Title: NELL2 (Protein kinase C-binding protein NELL2), Bos taurus

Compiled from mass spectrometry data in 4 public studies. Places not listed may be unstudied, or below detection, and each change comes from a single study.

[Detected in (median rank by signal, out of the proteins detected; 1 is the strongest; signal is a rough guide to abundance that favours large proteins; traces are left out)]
  milk (Bos mutus with Bos taurus)  #100 of 410 (1 study)
  milk  #110 of 410 (2 studies, 74 to 150)
  cottage cheese (microbial community with Bos taurus)  #180 of 700 (1 study)
  kefir (microbial community with Bos taurus)  #200 of 390 (1 study)
  Brie cheese (microbial community with Bos taurus)  #400 of 1400 (1 study)
  yogurt (microbial community with Bos taurus)  #270 of 580 (1 study)
  sour cream (microbial community with Bos taurus)  #230 of 400 (1 study)
  vitreous humor  #470 of 1200 (1 study)

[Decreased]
  heat inactivation after EV depletion vs no heat inactivation, in small extracellular vesicles isolated by ultracentrifugation from foetal bovine serum: 2.4× (n=3)
  heat inactivation after EV depletion vs heat inactivation before EV depletion, in small extracellular vesicles isolated by ultracentrifugation from foetal bovine serum: 2.7× (n=3)